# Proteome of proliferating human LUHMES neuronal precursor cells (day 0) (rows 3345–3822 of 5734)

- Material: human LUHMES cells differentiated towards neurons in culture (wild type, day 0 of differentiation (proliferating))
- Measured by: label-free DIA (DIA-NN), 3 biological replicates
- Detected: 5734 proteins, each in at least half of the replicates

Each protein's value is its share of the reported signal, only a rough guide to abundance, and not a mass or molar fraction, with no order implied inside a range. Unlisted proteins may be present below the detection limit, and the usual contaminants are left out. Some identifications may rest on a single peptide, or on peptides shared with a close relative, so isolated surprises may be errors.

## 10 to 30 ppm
- ABCC1 – Multidrug resistance-associated protein 1
- ABHD14B – Putative protein-lysine deacylase ABHD14B
- ACAD8 – Isobutyryl-CoA dehydrogenase, mitochondrial
- ACOT9 – Acyl-coenzyme A thioesterase 9, mitochondrial
- ACTR5 – Actin-related protein 5
- ACTR8 – Actin-related protein 8
- ADO – 2-aminoethanethiol dioxygenase
- ADPGK – ADP-dependent glucokinase
- AGTRAP – Type-1 angiotensin II receptor-associated protein
- AHDC1 – Transcription factor Gibbin
- AKAP8 – A-kinase anchor protein 8
- AKAP8L – A-kinase anchor protein 8-like
- ALDH5A1 – Succinate-semialdehyde dehydrogenase, mitochondrial
- AMDHD2 – N-acetylglucosamine-6-phosphate deacetylase
- ANAPC13 – Anaphase-promoting complex subunit 13
- ANAPC16 – Anaphase-promoting complex subunit 16
- ANK3 – Ankyrin-3
- ANKLE2 – Ankyrin repeat and LEM domain-containing protein 2
- ANKRD28 – Serine/threonine-protein phosphatase 6 regulatory ankyrin repeat subunit A
- ANKRD46 – Ankyrin repeat domain-containing protein 46
- ANXA4 – Annexin A4
- ARFGAP1 – ADP-ribosylation factor GTPase-activating protein 1
- ARFGEF1 – Brefeldin A-inhibited guanine nucleotide-exchange protein 1
- ARFIP2 – Arfaptin-2
- ARHGAP35 – Rho GTPase-activating protein 35
- ARMC10 – Armadillo repeat-containing protein 10
- ARMCX3 – Armadillo repeat-containing X-linked protein 3
- ASAH1 – Acid ceramidase
- ASB3 – Ankyrin repeat and SOCS box protein 3
- ASCC1 – Activating signal cointegrator 1 complex subunit 1
- ASH2L – Set1/Ash2 histone methyltransferase complex subunit ASH2
- ASMTL – Probable bifunctional dTTP/UTP pyrophosphatase/methyltransferase protein
- ATAT1 – Alpha-tubulin N-acetyltransferase 1
- ATG5 – Autophagy protein 5
- ATG7 – Ubiquitin-like modifier-activating enzyme ATG7
- ATP6V0A2 – V-type proton ATPase 116 kDa subunit a 2
- ATXN2 – Ataxin-2
- B4GAT1 – Beta-1,4-glucuronyltransferase 1
- BCAR1 – Breast cancer anti-estrogen resistance protein 1
- BCAT2 – Branched-chain-amino-acid aminotransferase, mitochondrial
- BCKDHA – 2-oxoisovalerate dehydrogenase subunit alpha, mitochondrial
- BCL10 – B-cell lymphoma/leukemia 10
- BDH1 – D-beta-hydroxybutyrate dehydrogenase, mitochondrial
- BEND3 – BEN domain-containing protein 3
- BMI1 – Polycomb complex protein BMI-1
- BPTF – Nucleosome-remodeling factor subunit BPTF
- BRCC3 – Lys-63-specific deubiquitinase BRCC36
- BRD4 – Bromodomain-containing protein 4
- BRD8 – Bromodomain-containing protein 8
- BRI3BP – BRI3-binding protein
- C11orf68 – UPF0696 protein C11orf68
- C1orf52 – UPF0690 protein C1orf52
- C2orf49 – Ashwin
- CAND2 – Cullin-associated NEDD8-dissociated protein 2
- CARNMT1 – Carnosine N-methyltransferase
- CAST – Calpastatin
- CBX8 – Chromobox protein homolog 8
- CCDC22 – Coiled-coil domain-containing protein 22
- CCDC25 – Coiled-coil domain-containing protein 25
- CCDC43 – Coiled-coil domain-containing protein 43
- CDC27 – Cell division cycle protein 27 homolog
- CDH15 – Cadherin-15
- CDK19 – Cyclin-dependent kinase 19
- CDK2AP1 – Cyclin-dependent kinase 2-associated protein 1
- CERT1 – Ceramide transfer protein
- CHCHD1 – Small ribosomal subunit protein mS37
- CHID1 – Chitinase domain-containing protein 1
- CHMP4A – Charged multivesicular body protein 4a
- CKAP2 – Cytoskeleton-associated protein 2
- CLK3 – Dual specificity protein kinase CLK3
- CNOT10 – CCR4-NOT transcription complex subunit 10
- CNOT11 – CCR4-NOT transcription complex subunit 11
- COG2 – Conserved oligomeric Golgi complex subunit 2
- COG5 – Conserved oligomeric Golgi complex subunit 5
- COMMD10 – COMM domain-containing protein 10
- COQ3 – Ubiquinone biosynthesis O-methyltransferase, mitochondrial
- COQ9 – Ubiquinone biosynthesis protein COQ9, mitochondrial
- COX20 – Cytochrome c oxidase assembly protein COX20, mitochondrial
- COX6A1 – Cytochrome c oxidase subunit 6A1, mitochondrial
- CRLF3 – Cytokine receptor-like factor 3
- CTCF – Transcriptional repressor CTCF
- CTNNA2 – Catenin alpha-2
- CTSB – Cathepsin B
- CTU1 – Cytoplasmic tRNA 2-thiolation protein 1
- CUEDC2 – CUE domain-containing protein 2
- CUL5 – Cullin-5
- CXADR – Coxsackievirus and adenovirus receptor
- DCAF1 – DDB1- and CUL4-associated factor 1
- DCAF8 – DDB1- and CUL4-associated factor 8
- DCP1A – mRNA-decapping enzyme 1A
- DCUN1D1 – DCN1-like protein 1
- DDX31 – ATP-dependent DNA helicase DDX31
- DERPC – Decreased expression in renal and prostate cancer protein
- DHRS13 – Dehydrogenase/reductase SDR family member 13
- DHX8 – ATP-dependent RNA helicase DHX8
- DIP2B – Disco-interacting protein 2 homolog B
- DLG1 – Disks large homolog 1
- DLG4 – Disks large homolog 4
- DMAP1 – DNA methyltransferase 1-associated protein 1
- DNAJC3 – DnaJ homolog subfamily C member 3
- DNM1 – Dynamin-1
- DNMBP – Dynamin-binding protein
- DPH6 – Diphthine--ammonia ligase
- DPP7 – Dipeptidyl peptidase 2
- DPP9 – Dipeptidyl peptidase 9
- DUSP3 – Dual specificity protein phosphatase 3
- DYNC2H1 – Cytoplasmic dynein 2 heavy chain 1
- EEF1AKMT4 – EEF1A lysine methyltransferase 4
- EGLN1 – Egl nine homolog 1
- EHMT1 – Histone-lysine N-methyltransferase EHMT1
- EIF1AD – Probable RNA-binding protein EIF1AD
- EIF2D – Eukaryotic translation initiation factor 2D
- EIPR1 – EARP and GARP complex-interacting protein 1
- ELOA – Elongin-A
- EMC10 – ER membrane protein complex subunit 10
- EMC8 – ER membrane protein complex subunit 8
- EPN1 – Epsin-1
- ERCC2 – General transcription and DNA repair factor IIH helicase subunit XPD
- ERCC6L – DNA excision repair protein ERCC-6-like
- ERI1 – 3'-5' exoribonuclease 1
- ESYT2 – Extended synaptotagmin-2
- EXOC7 – Exocyst complex component 7
- EZH2 – Histone-lysine N-methyltransferase EZH2
- FAHD1 – Oxaloacetate tautomerase FAHD1, mitochondrial
- FAM118B – Protein FAM118B
- FARP1 – FERM, ARHGEF and pleckstrin domain-containing protein 1
- FARS2 – Phenylalanine--tRNA ligase, mitochondrial
- FASTKD3 – FAST kinase domain-containing protein 3, mitochondrial
- FBLN1 – Fibulin-1
- FBXO21 – F-box only protein 21
- FECH – Ferrochelatase, mitochondrial
- FIBP – Acidic fibroblast growth factor intracellular-binding protein
- FKBP7 – Peptidyl-prolyl cis-trans isomerase FKBP7
- FLOT2 – Flotillin-2
- FNDC3A – Fibronectin type-III domain-containing protein 3A
- FRYL – Protein furry homolog-like
- FTH1 – Ferritin heavy chain
- GAA – Lysosomal alpha-glucosidase
- GALNT7 – N-acetylgalactosaminyltransferase 7
- GBA1 – Lysosomal acid glucosylceramidase
- GCA – Grancalcin
- GCFC2 – Intron Large complex component GCFC2
- GLA – Alpha-galactosidase A
- GOLGA3 – Golgin subfamily A member 3
- GOLGA7 – Golgin subfamily A member 7
- GOSR1 – Golgi SNAP receptor complex member 1
- GPATCH11 – G patch domain-containing protein 11
- GPATCH4 – G patch domain-containing protein 4
- GPC1 – Glypican-1
- GPR89A/GPR89B – Golgi pH regulator A
- GRB10 – Growth factor receptor-bound protein 10
- GRPEL2 – GrpE protein homolog 2, mitochondrial
- GSKIP – GSK3B-interacting protein
- GSTCD – Glutathione S-transferase C-terminal domain-containing protein
- GSTK1 – Glutathione S-transferase kappa 1
- GTF2E2 – Transcription initiation factor IIE subunit beta
- HAGH – Hydroxyacylglutathione hydrolase, mitochondrial
- HAX1 – HCLS1-associated protein X-1
- HDHD2 – Haloacid dehalogenase-like hydrolase domain-containing protein 2
- HECTD3 – E3 ubiquitin-protein ligase HECTD3
- HERC2 – E3 ubiquitin-protein ligase HERC2
- HEXA – Beta-hexosaminidase subunit alpha
- HIGD2A – HIG1 domain family member 2A, mitochondrial
- HIRA – Protein HIRA
- HIRIP3 – HIRA-interacting protein 3
- HMGN4 – High mobility group nucleosome-binding domain-containing protein 4
- HOOK3 – Protein Hook homolog 3
- HS2ST1 – Heparan sulfate 2-O-sulfotransferase 1
- HSF1 – Heat shock factor protein 1
- HTT – Huntingtin
- IBA57 – Iron-sulfur cluster assembly factor IBA57, mitochondrial
- ICMT – Protein-S-isoprenylcysteine O-methyltransferase
- IFIT5 – Interferon-induced protein with tetratricopeptide repeats 5
- IFT122 – Intraflagellar transport protein 122 homolog
- ILK – Scaffold protein ILK
- INO80C – INO80 complex subunit C
- INO80E – INO80 complex subunit E
- INTS14 – Integrator complex subunit 14
- INTS2 – Integrator complex subunit 2
- INTS7 – Integrator complex subunit 7
- IRF3 – Interferon regulatory factor 3
- ITCH – E3 ubiquitin-protein ligase Itchy homolog
- ITSN1 – Intersectin-1
- KAT7 – Histone acetyltransferase KAT7
- KAT8 – Histone acetyltransferase KAT8
- KATNB1 – Katanin p80 WD40 repeat-containing subunit B1
- KBTBD11 – Kelch repeat and BTB domain-containing protein 11
- KCMF1 – E3 ubiquitin-protein ligase KCMF1
- KDM2A – Lysine-specific demethylase 2A
- KIF14 – Kinesin-like protein KIF14
- KIF23 – Kinesin-like protein KIF23
- KIFC1 – Kinesin-like protein KIFC1
- KLHDC4 – Kelch domain-containing protein 4
- KLHL18 – Kelch-like protein 18
- KRTCAP2 – Dolichyl-diphosphooligosaccharide--protein glycosyltransferase subunit KCP2
- KTI12 – Protein KTI12 homolog
- L2HGDH – L-2-hydroxyglutarate dehydrogenase, mitochondrial
- LASP1 – LIM and SH3 domain protein 1
- LEMD2 – LEM domain-containing protein 2
- LIMS1 – LIM and senescent cell antigen-like-containing domain protein 1
- LNPK – Endoplasmic reticulum junction formation protein lunapark
- LRPAP1 – Alpha-2-macroglobulin receptor-associated protein
- LRRFIP1 – Leucine-rich repeat flightless-interacting protein 1
- LSM14B – Protein LSM14 homolog B
- LZIC – Protein LZIC
- MAEA – E3 ubiquitin-protein transferase MAEA
- MAP2K1 – Dual specificity mitogen-activated protein kinase kinase 1
- MAP2K4 – Dual specificity mitogen-activated protein kinase kinase 4
- MARK2 – Serine/threonine-protein kinase MARK2
- MARS2 – Methionine--tRNA ligase, mitochondrial
- MAX – Protein max
- MDP1 – Magnesium-dependent phosphatase 1
- MED17 – Mediator of RNA polymerase II transcription subunit 17
- MED20 – Mediator of RNA polymerase II transcription subunit 20
- MED4 – Mediator of RNA polymerase II transcription subunit 4
- MEN1 – Menin
- MEPCE – 7SK snRNA methylphosphate capping enzyme
- METTL5 – rRNA N(6)-adenosine-methyltransferase METTL5
- MGA – MAX gene-associated protein
- MICOS10 – MICOS complex subunit MIC10
- MMTAG2 – Multiple myeloma tumor-associated protein 2
- MON2 – Protein MON2 homolog
- MPHOSPH6 – M-phase phosphoprotein 6
- MPHOSPH8 – M-phase phosphoprotein 8
- MPRIP – Myosin phosphatase Rho-interacting protein
- MPV17L2 – Mpv17-like protein 2
- MRPS10 – Small ribosomal subunit protein uS10m
- MRPS21 – Small ribosomal subunit protein bS21m
- MSH3 – DNA mismatch repair protein Msh3
- MSTO1 – Protein misato homolog 1
- MTFR1 – Mitochondrial fission regulator 1
- MTFR1L – Mitochondrial fission regulator 1-like
- MTIF2 – Translation initiation factor IF-2, mitochondrial
- MTMR1 – Phosphatidylinositol-3-phosphate phosphatase MTMR1
- MTPAP – Poly(A) RNA polymerase, mitochondrial
- MTX3 – Metaxin-3
- MYO6 – Unconventional myosin-VI
- NAF1 – H/ACA ribonucleoprotein complex non-core subunit NAF1
- NAT14 – Probable N-acetyltransferase 14
- NCAPD3 – Condensin-2 complex subunit D3
- NCBP3 – Nuclear cap-binding protein subunit 3
- NCK2 – Cytoplasmic protein NCK2
- NDC1 – Nucleoporin NDC1
- NDUFA7 – NADH dehydrogenase [ubiquinone] 1 alpha subcomplex subunit 7
- NEBL – Nebulette
- NECAP1 – Adaptin ear-binding coat-associated protein 1
- NELFE – Negative elongation factor E
- NEO1 – Neogenin
- NEPRO – Nucleolus and neural progenitor protein
- NIPBL – Nipped-B-like protein
- NISCH – Nischarin
- NKIRAS2 – NF-kappa-B inhibitor-interacting Ras-like protein 2
- NMRAL1 – NmrA-like family domain-containing protein 1
- NOM1 – Nucleolar MIF4G domain-containing protein 1
- NPC1 – NPC intracellular cholesterol transporter 1
- NR2F1 – COUP transcription factor 1
- NRBP1 – Nuclear receptor-binding protein
- NSD2 – Histone-lysine N-methyltransferase NSD2
- NSMCE1 – Non-structural maintenance of chromosomes element 1 homolog
- NSMCE3 – Non-structural maintenance of chromosomes element 3 homolog
- NT5C2 – Cytosolic purine 5'-nucleotidase
- OBSL1 – Obscurin-like protein 1
- ORC6 – Origin recognition complex subunit 6
- OSBPL11 – Oxysterol-binding protein-related protein 11
- OSBPL3 – Oxysterol-binding protein-related protein 3
- OSGEPL1 – tRNA N6-adenosine threonylcarbamoyltransferase, mitochondrial
- OVCA2 – Esterase OVCA2
- PAM16 – Mitochondrial import inner membrane translocase subunit TIM16
- PANK4 – 4'-phosphopantetheine phosphatase
- PASK – PAS domain-containing serine/threonine-protein kinase
- PATZ1 – POZ-, AT hook-, and zinc finger-containing protein 1
- PCYOX1 – Prenylcysteine oxidase 1
- PCYOX1L – Prenylcysteine oxidase 1-like
- PDE2A – cGMP-dependent 3',5'-cyclic phosphodiesterase
- PDLIM5 – PDZ and LIM domain protein 5
- PDP2 – [Pyruvate dehydrogenase [acetyl-transferring]]-phosphatase 2, mitochondrial
- PEA15 – Astrocytic phosphoprotein PEA-15
- PEX14 – Peroxisomal membrane protein PEX14
- PHF14 – PHD finger protein 14
- PHF23 – PHD finger protein 23
- PIGS – GPI-anchor transamidase component PIGS
- PIK3C3 – Phosphatidylinositol 3-kinase catalytic subunit type 3
- PIK3R4 – Phosphoinositide 3-kinase regulatory subunit 4
- PINX1 – PIN2/TERF1-interacting telomerase inhibitor 1
- PIP4K2C – Phosphatidylinositol 5-phosphate 4-kinase type-2 gamma
- PITPNA – Phosphatidylinositol transfer protein alpha isoform
- PITRM1 – Presequence protease, mitochondrial
- PLA2G4A – Cytosolic phospholipase A2
- PLBD2 – Putative phospholipase B-like 2
- PML – Protein PML
- PMS1 – PMS1 protein homolog 1
- PNMA2 – Paraneoplastic antigen Ma2
- PODXL2 – Podocalyxin-like protein 2
- POFUT1 – GDP-fucose protein O-fucosyltransferase 1
- POGLUT1 – Protein O-glucosyltransferase 1
- POGLUT2 – Protein O-glucosyltransferase 2
- POLG2 – DNA polymerase subunit gamma-2
- POLR1F – DNA-directed RNA polymerase I subunit RPA43
- POLR2J – DNA-directed RNA polymerase II subunit RPB11-a
- POLR3B – DNA-directed RNA polymerase III subunit RPC2
- POP4 – Ribonuclease P protein subunit p29
- POU4F1 – POU domain, class 4, transcription factor 1
- PPIL2 – RING-type E3 ubiquitin-protein ligase PPIL2
- PPIL3 – Peptidyl-prolyl cis-trans isomerase-like 3
- PPP1R1B – Protein phosphatase 1 regulatory subunit 1B
- PPP2R2D – Serine/threonine-protein phosphatase 2A 55 kDa regulatory subunit B delta isoform
- PPP3CB – Serine/threonine-protein phosphatase 2B catalytic subunit beta isoform
- PPP3R1 – Calcineurin subunit B type 1
- PRKD2 – Serine/threonine-protein kinase D2
- PROM1 – Prominin-1
- PRPF39 – Pre-mRNA-processing factor 39
- PRR36 – Proline-rich protein 36
- PRRC2B – Protein PRRC2B
- PSMG4 – Proteasome assembly chaperone 4
- PSRC1 – Proline/serine-rich coiled-coil protein 1
- PTP4A1 – Protein tyrosine phosphatase type IVA 1
- PTPN23 – Tyrosine-protein phosphatase non-receptor type 23
- QSER1 – Glutamine and serine-rich protein 1
- RAB6B – Ras-related protein Rab-6B
- RABGAP1 – Rab GTPase-activating protein 1
- RABL2A/RABL2B – Rab-like protein 2A
- RAI14 – Ankycorbin
- RANBP9 – Ran-binding protein 9
- RBBP6 – E3 ubiquitin-protein ligase RBBP6
- RBM27 – RNA-binding protein 27
- RBM6 – RNA-binding protein 6
- RCC1L – RCC1-like G exchanging factor-like protein
- RCOR1 – REST corepressor 1
- REEP5 – Receptor expression-enhancing protein 5
- REPIN1 – DNA-binding protein REPIN1
- RETSAT – All-trans-retinol 13,14-reductase
- RFX3 – Transcription factor RFX3
- RGPD3 – RanBP2-like and GRIP domain-containing protein 3
- RHBDD2 – Rhomboid domain-containing protein 2
- RIC8B – Chaperone Ric-8B
- RING1 – E3 ubiquitin-protein ligase RING1
- RMDN1 – Regulator of microtubule dynamics protein 1
- RMDN3 – Regulator of microtubule dynamics protein 3
- RMND1 – Required for meiotic nuclear division protein 1 homolog
- RNF138 – E3 ubiquitin-protein ligase RNF138
- RNF214 – RING finger protein 214
- RNF220 – E3 ubiquitin-protein ligase RNF220
- RNGTT – mRNA-capping enzyme
- ROR2 – Tyrosine-protein kinase transmembrane receptor ROR2
- RPAP1 – RNA polymerase II-associated protein 1
- RPS6KB1 – Ribosomal protein S6 kinase beta-1
- RPTOR – Regulatory-associated protein of mTOR
- RTF2 – Replication termination factor 2
- RTN1 – Reticulon-1
- SCAF4 – SR-related and CTD-associated factor 4
- SCO1 – Protein SCO1 homolog, mitochondrial
- SCYL2 – SCY1-like protein 2
- SDHD – Succinate dehydrogenase [ubiquinone] cytochrome b small subunit, mitochondrial
- SEC24B – Protein transport protein Sec24B
- SELENOT – Thioredoxin reductase-like selenoprotein T
- SERF2 – Small EDRK-rich factor 2
- SERPINB6 – Serpin B6
- SETD3 – Actin-histidine N-methyltransferase
- SETMAR – Histone-lysine N-methyltransferase SETMAR
- SHC1 – SHC-transforming protein 1
- SHMT1 – Serine hydroxymethyltransferase, cytosolic
- SLC37A4 – Glucose-6-phosphate exchanger SLC37A4
- SLC38A1 – Sodium-coupled neutral amino acid symporter 1
- SLC39A10 – Zinc transporter ZIP10
- SLC4A7 – Sodium bicarbonate cotransporter 3
- SMARCC2 – SWI/SNF complex subunit SMARCC2
- SMARCD2 – SWI/SNF-related matrix-associated actin-dependent regulator of chromatin subfamily D member 2
- SMG9 – Nonsense-mediated mRNA decay factor SMG9
- SMYD3 – Histone-lysine N-methyltransferase SMYD3
- SNAP23 – Synaptosomal-associated protein 23
- SNCA – Alpha-synuclein
- SPAG5 – Sperm-associated antigen 5
- SPG7 – Mitochondrial inner membrane m-AAA protease component paraplegin
- SPNS1 – Protein spinster homolog 1
- SPTLC2 – Serine palmitoyltransferase 2
- SRA1 – Steroid receptor RNA activator 1
- SRC – Proto-oncogene tyrosine-protein kinase Src
- SRFBP1 – Serum response factor-binding protein 1
- SRGAP1 – SLIT-ROBO Rho GTPase-activating protein 1
- SRPK2 – SRSF protein kinase 2
- SSBP4 – Single-stranded DNA-binding protein 4
- STAG1 – Cohesin subunit SA-1
- STAM – Signal transducing adapter molecule 1
- STAMBP – STAM-binding protein
- STARD7 – StAR-related lipid transfer protein 7, mitochondrial
- STAU2 – Double-stranded RNA-binding protein Staufen homolog 2
- STK4 – Serine/threonine-protein kinase 4
- STRN – Striatin
- STRN4 – Striatin-4
- STX12 – Syntaxin-12
- STX18 – Syntaxin-18
- SUN1 – SUN domain-containing protein 1
- SURF6 – Surfeit locus protein 6
- SVIL – Supervillin
- SYF2 – Pre-mRNA-splicing factor SYF2
- SYNJ2BP – Synaptojanin-2-binding protein
- TARS3 – Threonine--tRNA ligase 2, cytoplasmic
- TBC1D5 – TBC1 domain family member 5
- TBC1D9B – TBC1 domain family member 9B
- TBL2 – Transducin beta-like protein 2
- TBP – TATA-box-binding protein
- TBPL1 – TATA box-binding protein-like 1
- TCAF1 – TRPM8 channel-associated factor 1
- TCF25 – Ribosome quality control complex subunit TCF25
- TCF3 – Transcription factor E2-alpha
- TERF2 – Telomeric repeat-binding factor 2
- TFAP4 – Transcription factor AP-4
- TFB1M – Dimethyladenosine transferase 1, mitochondrial
- THG1L – Probable tRNA(His) guanylyltransferase
- THNSL1 – Threonine synthase-like 1
- TIGAR – Fructose-2,6-bisphosphatase TIGAR
- TIMM21 – Mitochondrial import inner membrane translocase subunit Tim21
- TMEM126A – Transmembrane protein 126A
- TMEM192 – Transmembrane protein 192
- TMEM263 – Transmembrane protein 263
- TMEM87A – Transmembrane protein 87A
- TOM1 – Target of Myb1 membrane trafficking protein
- TP53RK – EKC/KEOPS complex subunit TP53RK
- TPP1 – Tripeptidyl-peptidase 1
- TPRKB – EKC/KEOPS complex subunit TPRKB
- TRHDE – Thyrotropin-releasing hormone-degrading ectoenzyme
- TRIM24 – Transcription intermediary factor 1-alpha
- TRIM27 – Zinc finger protein RFP
- TRIM33 – E3 ubiquitin-protein ligase TRIM33
- TRIM9 – E3 ubiquitin-protein ligase TRIM9
- TRIP4 – Activating signal cointegrator 1
- TRMT1L – tRNA (guanine(27)-N(2))-dimethyltransferase
- TRMT2A – tRNA (uracil-5-)-methyltransferase homolog A
- TRUB1 – Pseudouridylate synthase TRUB1
- TSEN54 – tRNA-splicing endonuclease subunit Sen54
- TSPO – Translocator protein
- TSPY9/TSPY2/TSPY3/… – Testis-specific Y-encoded protein 9
- TST – Thiosulfate sulfurtransferase
- TTC19 – Tetratricopeptide repeat protein 19, mitochondrial
- TTC27 – Tetratricopeptide repeat protein 27
- TTC5 – Tetratricopeptide repeat protein 5
- TTF2 – Transcription termination factor 2
- TUBGCP4 – Gamma-tubulin complex component 4
- TUSC3 – Dolichyl-diphosphooligosaccharide--protein glycosyltransferase subunit TUSC3
- TWNK – Twinkle mtDNA helicase
- TWSG1 – Twisted gastrulation protein homolog 1
- TXN2 – Thioredoxin, mitochondrial
- UBAC1 – Ubiquitin-associated domain-containing protein 1
- UBE3C – Ubiquitin-protein ligase E3C
- UBE4A – Ubiquitin conjugation factor E4 A
- UBP1 – Upstream-binding protein 1
- UBQLN4 – Ubiquilin-4
- USP13 – Ubiquitin carboxyl-terminal hydrolase 13
- USP19 – Ubiquitin carboxyl-terminal hydrolase 19
- USP47 – Ubiquitin carboxyl-terminal hydrolase 47
- VAC14 – Protein VAC14 homolog
- VCAN – Versican core protein
- VPS26C – Vacuolar protein sorting-associated protein 26C
- VPS33B – Vacuolar protein sorting-associated protein 33B
- VPS36 – Vacuolar protein-sorting-associated protein 36
- VPS37C – Vacuolar protein sorting-associated protein 37C
- WAPL – Wings apart-like protein homolog
- WDR26 – WD repeat-containing protein 26
- WDR55 – WD repeat-containing protein 55
- WIZ – Protein Wiz
- WLS – Protein wntless homolog
- WWC3 – Protein WWC3
- YAF2 – YY1-associated factor 2
- YEATS4 – YEATS domain-containing protein 4
- YES1 – Tyrosine-protein kinase Yes
- YIF1A – Protein YIF1A
- YTHDC2 – 3'-5' RNA helicase YTHDC2
- ZC3H7B – Zinc finger CCCH domain-containing protein 7B
- ZFAND1 – AN1-type zinc finger protein 1
- ZMIZ1 – Zinc finger MIZ domain-containing protein 1
- ZMYND8 – MYND-type zinc finger-containing chromatin reader ZMYND8
- ZNF132 – Zinc finger protein 132
- ZNF22 – Zinc finger protein 22
- ZNF24 – Zinc finger protein 24
- ZNF512 – Zinc finger protein 512
- ZNF622 – Cytoplasmic 60S subunit biogenesis factor ZNF622
- ZNG1B – Zinc-regulated GTPase metalloprotein activator 1B
- ZWINT – Outer kinetochore KNL1 complex subunit ZWINT